## Vacuolar protein sorting-associated protein 1 (VPS1), Saccharomyces cerevisiae

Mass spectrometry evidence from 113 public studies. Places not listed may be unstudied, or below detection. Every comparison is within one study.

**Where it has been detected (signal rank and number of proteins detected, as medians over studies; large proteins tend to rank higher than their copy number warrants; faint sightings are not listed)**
- meiotic cells — rank 220 of 2600 (1 study)
- cultured cells — rank 310 of 2800 (92 studies, middle half 240 to 390)
- colonies — rank 340 of 2500 (1 study)

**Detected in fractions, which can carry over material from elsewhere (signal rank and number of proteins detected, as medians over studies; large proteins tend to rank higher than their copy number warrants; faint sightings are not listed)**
- cultured cells, crude membranes — rank 43 of 3500 (1 study)
- cultured cells, vacuoles — rank 33 of 1600 (4 studies, 17 to 64)
- cultured cells, chromatin — rank 70 of 4300 (2 studies, 57 to 83)
- cultured cells, 24,000 g pellet — rank 160 of 3400 (1 study)
- cultured cells, 12,000 g pellet — rank 180 of 3600 (1 study)
- cultured cells, vacuolar membrane — rank 200 of 2600 (1 study)
- cultured cells, carbonate-washed membranes — rank 210 of 2900 (1 study)
- cultured cells, 78,000 g pellet — rank 220 of 2800 (1 study)
- cultured cells, monosome fraction F1 — rank 140 of 1000 (1 study)
- cultured cells, ER membranes, Rtn1 immunoisolation — rank 220 of 2300 (1 study)
- cultured cells, 6,000 g pellet — rank 310 of 4000 (1 study)
- cultured cells, polysome fraction F2 (disomes) — rank 150 of 920 (1 study)
- cultured cells, insoluble fraction — rank 280 of 3000 (2 studies, 190 to 370)
- cultured cells, nucleus — rank 300 of 3400 (2 studies, 230 to 370)
- cultured cells, ER membranes, Elo3 immunoisolation — rank 250 of 2100 (1 study)
- cultured cells, polysome fraction F3 — rank 170 of 840 (1 study)
- cultured cells, polysome fraction F4 — rank 190 of 810 (1 study)
- cultured cells, 1,000 g pellet — rank 470 of 3900 (1 study)
- cultured cells, 3,000 g pellet — rank 480 of 3900 (1 study)
- cultured cells, mitochondria — rank 460 of 2900 (4 studies, 180 to 570)
- cultured cells, soluble fraction — rank 480 of 2200 (4 studies, 240 to 550)
- cultured cells, ribosomes — rank 530 of 1900 (1 study)

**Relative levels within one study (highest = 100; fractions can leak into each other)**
- fractions of cultured cells: crude membranes 100, carbonate-washed membranes 43, ER membranes, Rtn1 immunoisolation 41, whole 41
- fractions of cultured cells: 100 kDa filter retentate 100, 30 kDa filter retentate 15, 50 kDa filter retentate 14
- fractions of cultured cells: 24,000 g pellet 100, 12,000 g pellet 81, 78,000 g pellet 57, 6,000 g pellet 52, down to cytosol 8

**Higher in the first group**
- wild-type Saccharomyces cerevisiae cells grown in SCD medium | tunicamycin (4 h) vs untreated | 1.6x (n=4)
- sucrose gradient fractions of formaldehyde-crosslinked cytoplasmic extracts from Saccharomyces cerevisiae BY4741 cells | 0.45 mM H2O2 (15 min) vs untreated, monosome fraction | 2x (n=4)

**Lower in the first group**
- chromatin fraction of alpha-factor G1-arrested Saccharomyces cerevisiae cells | Zeocin vs untreated, in wild-type cells | 2.2x (n=3)

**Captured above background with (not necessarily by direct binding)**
- anti-ALFA pull-downs from Saccharomyces cerevisiae cells | ALFA-tagged Lcb1 lacking transmembrane helix 1 pull-down vs untagged control pull-down | 2x (n=3)
- anti-V5 pull-downs of V5-Pdr3 from W303 yeast cells vs anti-V5 pull-downs from W303 yeast cells (no V5 tag control) | V5-Pdr3 pull-down vs untagged control, both under import stress | 3.5x (n=2)
- anti-FLAG pull-downs from lysed mitochondria of Saccharomyces cerevisiae | Phb2-FLAG pull-down vs untagged wild-type control, LDS elution | 4.3x (n=3)

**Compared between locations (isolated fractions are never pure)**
- Saccharomyces cerevisiae cells expressing Elo3 bait grown in SCD complete medium | Elo3-isolated ER membranes vs whole cell lysate | 1.4x higher (n=3)
- Saccharomyces cerevisiae cells expressing Rtn1 bait grown in SCD complete medium | Rtn1-isolated ER membranes vs whole cell lysate | 1.4x higher (n=3)

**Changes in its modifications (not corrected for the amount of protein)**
- S599 phosphorylation (P21576): Saccharomyces cerevisiae cells grown in SD medium | 8 days of starvation vs exponential growth, both untreated | quantified only in day 8 untreated (n=3)
- S599 phosphorylation (P21576): Saccharomyces cerevisiae BY4741 cells | starvation vs exponential growth | 8.3x higher (n=2)